# Arabidopsis thaliana ELF5A-2 (Eukaryotic translation initiation factor 5A-2)

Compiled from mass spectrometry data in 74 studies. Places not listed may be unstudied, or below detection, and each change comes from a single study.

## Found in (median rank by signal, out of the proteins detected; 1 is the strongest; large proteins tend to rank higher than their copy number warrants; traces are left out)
  mature pollen: rank 36 of 3700 (1 study)
  embryo: rank 83 of 1900 (1 study)
  cultured cells: rank 150 of 3500 (3 studies, 34 to 450)
  root: rank 180 of 4800 (7 studies, 76 to 400)
  cell suspension culture: rank 210 of 4800 (1 study)
  shoot: rank 210 of 4400 (5 studies, 200 to 490)
  seedling: rank 220 of 3800 (20 studies, middle half 140 to 320)
  whole plant: rank 350 of 4600 (5 studies, 140 to 490)
  rosette: rank 290 of 2500 (5 studies, 21 to 580)
  dry seed: rank 320 of 2800 (1 study)
  leaf epidermis: rank 400 of 3700 (1 study)
  seed: rank 270 of 1400 (3 studies, 190 to 460)
  seedling (Arabidopsis thaliana with Actinacidiphila bryophytorum): rank 370 of 2400 (1 study)
  seedling (Arabidopsis thaliana with Actinacidiphila cocklensis): rank 480 of 2400 (1 study)
  leaf epidermis (Arabidopsis thaliana with Fusarium graminearum): rank 600 of 3600 (1 study)
  leaf: rank 510 of 2500 (15 studies, middle half 190 to 580)

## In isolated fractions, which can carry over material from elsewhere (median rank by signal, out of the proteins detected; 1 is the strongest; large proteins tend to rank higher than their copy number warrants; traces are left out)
  cell suspension culture, soluble fraction: rank 50 of 6000 (1 study)
  seedling, heat-stable proteome: rank 22 of 650 (1 study)
  germinating seed, heat-stable proteome: rank 33 of 490 (1 study)
  chloroplasts: rank 160 of 3700 (1 study)
  seed, heat-stable proteome: rank 48 of 250 (1 study)
  seed, polysomes: rank 240 of 5300 (1 study)
  leaf, endogenous peptides: rank 61 of 210 (1 study)
  hypocotyl, cytosol: rank 240 of 2900 (1 study)
  seed, monosomes: rank 380 of 6300 (1 study)
  leaf, membranes: rank 280 of 2600 (1 study)
  hypocotyl, membranes: rank 230 of 910 (1 study)
  cotyledon, soluble fraction: rank 370 of 1800 (1 study)

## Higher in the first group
  top1top2 double knockout vs wild type Col-0 — endogenous peptides extracted from leaves of 6-week-old Arabidopsis thaliana plants — 1.6x (n=3)
  Cvi-0 vs Col-0, imbibed seeds, monosomal fraction — seeds of Arabidopsis thaliana accession Cvi-0 vs seeds of Arabidopsis thaliana accession Col-0 — 3.4x (n=3)
  lincomycin vs untreated, in Col-0 — 6-day-old Arabidopsis thaliana Col-0 seedlings — 1.5x (n=3)

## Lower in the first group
  8 h high light vs normal light — leaves of 5-week-old Arabidopsis thaliana Col-0 plants — 1.9x (n=4)
  48 h white light vs 0 h (etiolated) — whole seedlings of Arabidopsis thaliana Col-0 grown 3 days in the dark — 1.6x (n=3)
  72 h white light vs 0 h (etiolated) — whole seedlings of Arabidopsis thaliana Col-0 grown 3 days in the dark — 1.8x (n=3)
  96 h white light vs 0 h (etiolated) — whole seedlings of Arabidopsis thaliana Col-0 grown 3 days in the dark — 1.7x (n=3)

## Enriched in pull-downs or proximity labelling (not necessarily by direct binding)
  UV crosslinked vs non-crosslinked oligo(dT) capture — oligo(dT) RNA interactome capture pull-downs from leaves of mature Arabidopsis thaliana Col-0 plants — 4x (n=4)
  5PCP-InsP5 bead pull-down vs control beads — roots of 3-week-old Arabidopsis thaliana seedlings — 5.1x (n=2)
  RPL18 pull-down vs Col-0 control — immunoprecipitates from mitochondria-enriched fractions of Arabidopsis thaliana seedlings — quantified only in RPL18 IP (n=2)
  TurboID-ROP6 pull-down vs TurboID-YFP alone, both mock-treated — streptavidin pull-downs from 7-day-old Arabidopsis thaliana seedlings expressing TurboID-Venus-ROP6 vs streptavidin pull-downs from 7-day-old Arabidopsis thaliana seedlings expressing TurboID-YFP — 3.9x (n=3)
  TurboID-ROP6 pull-down vs TurboID-YFP alone, both IAA-treated — streptavidin pull-downs from 7-day-old Arabidopsis thaliana seedlings expressing TurboID-Venus-ROP6 vs streptavidin pull-downs from 7-day-old Arabidopsis thaliana seedlings expressing TurboID-YFP — 2.9x (n=3)